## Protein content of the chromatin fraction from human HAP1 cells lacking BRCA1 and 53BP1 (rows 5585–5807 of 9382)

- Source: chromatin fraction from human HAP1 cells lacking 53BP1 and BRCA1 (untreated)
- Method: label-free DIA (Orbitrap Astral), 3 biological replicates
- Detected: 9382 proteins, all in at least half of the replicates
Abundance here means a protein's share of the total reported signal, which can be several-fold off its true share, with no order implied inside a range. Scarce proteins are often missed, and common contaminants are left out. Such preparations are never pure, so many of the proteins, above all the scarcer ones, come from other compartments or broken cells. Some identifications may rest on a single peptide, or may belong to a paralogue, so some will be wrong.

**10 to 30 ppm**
Gene name,Usual location
ABCB8,mitochondrion
ABHD16A,membrane
ACAD11,peroxisome and mitochondrion
AMOT,cell junction and tight junction
AMOTL1,cell junction and tight junction
ANKEF1,
APEX2,nucleus and cytoplasm
ARHGAP21,Golgi and cell junction
ARMH3,Golgi and cytoplasm
ASAP1,cytoplasm and membrane
ATP1A3,cell membrane
ATPAF2,mitochondrion
ATRN,cell membrane and secreted
BAK1,mitochondrion
BIN3,cytoplasm and cytoskeleton
BRD9,nucleus
BRSK2,cytoplasm and cytoskeleton
BTBD2/BTBD1,cytoplasm
C1orf50,
C2CD2,membrane
C3orf38,
CAB39L/CAB39,
CABIN1,nucleus
CACNA1E,membrane
CACNA2D1,membrane and cell membrane
CAMK2G,sarcoplasmic reticulum membrane
CAMKK2,nucleus and cytoplasm
CANT1,endoplasmic reticulum and Golgi
CASP2,
CCDC174,nucleus
CCNL1,nucleus and nucleoplasm
CCNY,cell membrane and nucleus
CDK10,cytoplasm and cytoskeleton
CENPN,nucleus and chromosome
CENPP,nucleus and chromosome
CEP85,cytoplasm and cytoskeleton
COL1A1,secreted and extracellular space
COL4A2,secreted and extracellular space
CST3,secreted
CTIF,cytoplasm and perinuclear region
CTSL,lysosome and apical cell membrane
CYP4V2,endoplasmic reticulum
DCAF4,
DDX59,cytoplasm and nucleus
DEGS1,mitochondrion and endoplasmic reticulum
DGKA,cytoplasm and cytosol
DHRS7B,endoplasmic reticulum
DLGAP4,membrane
DMXL1,
DNAJB12,endoplasmic reticulum and nucleus
DONSON,nucleus
DPAGT1,endoplasmic reticulum
DPP8,cytoplasm
DPY19L3,endoplasmic reticulum
EDEM3,endoplasmic reticulum
EIF2AK1,
ELK1,nucleus
EOGT,endoplasmic reticulum
EPHA4,cell membrane and cell projection
EPM2AIP1,endoplasmic reticulum
ERCC6,nucleus
ESPL1,cytoplasm and nucleus
ESRRA,nucleus and cytoplasm
EVI5,nucleus and cytoplasm
EXOC6B,
EXT2,Golgi and endoplasmic reticulum
EXTL3,endoplasmic reticulum and Golgi
FAM117B,
FAM184A,cytoplasm and p-body
FAM8A1,membrane
FBRS,
FBXL6,
FBXW9,
FCHO2,membrane and clathrin-coated pit
FHIP2B,
FKBP14,endoplasmic reticulum
FMNL2,cytoplasm
FNBP1L,cytoplasm and cytoskeleton
FOLH1/FOLH1B,cell membrane and cytoplasm
FYCO1,cytoplasmic vesicle and autophagosome
GAREM1,
GGPS1,cytoplasm and perinuclear region
GHITM,mitochondrion
GPATCH1,
GPRIN1,cell membrane and cell projection
GRK6,membrane
GTF2IRD1,nucleus
HECTD3,cytoplasm and perinuclear region
HELZ,nucleus
HMCES,chromosome
HOXA13,nucleus
ING1,nucleus
INPP5K,endoplasmic reticulum and cytoplasm
IQSEC2/IQSEC1,cytoplasm
ITGAV,cell membrane and cell junction
KAT14,nucleus and cytoplasm
KCMF1,cytoplasm and late endosome
KIF15,cytoplasm and cytoskeleton
KIF21A,cytoplasm and cytoskeleton
KIFAP3,
KMT2B,nucleus
LANCL3,
LIAS,mitochondrion
LIG4,nucleus
LRCH3,cytoplasm
LRRC9,
MACF1,cytoplasm and cytoskeleton
MAP2K7,nucleus and cytoplasm
MAPK4/MAPK6,cytoplasm and nucleus
MBTD1,nucleus and chromosome
MED7,nucleus
MIF4GD,cytoplasm and nucleus
MKNK1,cytoplasm and nucleus
MLST8,lysosome and cytoplasm
MND1,nucleus
MOCS3,cytoplasm and cytosol
MTCL2,cytoplasm and cytoskeleton
MTIF3,mitochondrion
MTMR3/MTMR4,cytoplasm and cytosol
MYLK,cytoplasm and cell projection
MYO9A/MYO9B,membrane and cytoplasm
MYOF,cell membrane and nucleus
NCOA1,nucleus
NCS1,Golgi and postsynaptic density
NEMP1,nucleus
NEU1,lysosome and cell membrane
NFATC1,cytoplasm and nucleus
NFKBIA,cytoplasm and nucleus
NFRKB,nucleus
NFXL1,membrane
NHSL1,
NKX6-1,nucleus
NR2C1/NR2C2,nucleus and pml body
NRBP2,cytoplasm
NSD1,nucleus and chromosome
OPTN,cytoplasm and perinuclear region
OSBPL2,cytoplasm and cytosol
OSBPL6,cytoplasm and cytosol
OTULINL,cytoplasm and endoplasmic reticulum
OXR1,mitochondrion
P3H4,endoplasmic reticulum
PCBD2,
PDCD2,nucleus
PDE4DIP/CDK5RAP2,Golgi and cytoplasm
PDLIM2,cytoplasm and nucleus
PDSS2,mitochondrion
PEX16,peroxisome
PHACTR4,cytoplasm and cell projection
PHF21A,nucleus
PIAS4,nucleus and pml body
PIGG,endoplasmic reticulum
PLIN2,membrane and lipid droplet
PNMA2,nucleus and nucleolus
PNPLA2,lipid droplet and cell membrane
POFUT2,endoplasmic reticulum and Golgi
POLR3D,nucleus
POP5,nucleus and nucleolus
PPFIA3/PPFIA1,cytoplasm and cytoplasmic vesicle
PPP3CC,mitochondrion
PPP4R4,cytoplasm
PRR14L,
PRR15,
QSER1,chromosome
RAD54L2,nucleus
RAP1GAP2,cytoplasm and perinuclear region
RCAN3,
RFK,cytoplasm
RIMOC1,cytoplasm and cytosol
RLIG1,
RLN1,secreted
RNF126,cytoplasm and nucleus
RNF149,membrane
RPS6KA5/RPS6KA4,nucleus and cytoplasm
SAMM50,mitochondrion and cytoplasm
SEC61A2,endoplasmic reticulum
SESN2,cytoplasm
SETMAR,nucleus and chromosome
SGPP1,endoplasmic reticulum and cell membrane
SKA1,cytoplasm and cytoskeleton
SLC37A3,endoplasmic reticulum and lysosome
SLC66A2,membrane
SLC9A6,endosome membrane and recycling endosome membrane
SMDT1,mitochondrion
SMG6,nucleus and nucleolus
SMG8,
SNX30,early endosome membrane
SOS1,
SPTBN4,cytoplasm and cytoskeleton
STAT5B,cytoplasm and nucleus
STX2,membrane
SURF1,mitochondrion
TAF8,nucleus and cytoplasm
TCF12,nucleus
TCIRG1,membrane
TDRD3,cytoplasm and nucleus
TLK1,nucleus
TMEM115,Golgi
TMEM161A,membrane
TMEM167A,Golgi
TMEM87B,Golgi
TOP3B/TOP3A,
TP73,nucleus and cytoplasm
TPCN1,lysosome and endosome membrane
TRAPPC12,endoplasmic reticulum and nucleus
TSC2,lysosome and cytoplasm
TSC22D4,nucleus and cytoplasm
TUBGCP6,cytoplasm and cytoskeleton
TWNK,mitochondrion
TYW1B/TYW1,
UBP1,nucleus
USP16,nucleus and cytoplasm
USP28,nucleus and nucleoplasm
USP42,
UVRAG,late endosome and lysosome
UXT,cytoplasm and nucleus
WDR55,nucleus and nucleolus
WDR59,lysosome
YIPF5,endoplasmic reticulum and Golgi
ZFAND3,
ZHX2,nucleus
ZNF362,nucleus
ZNF512B,nucleus
ZNF618,nucleus and chromosome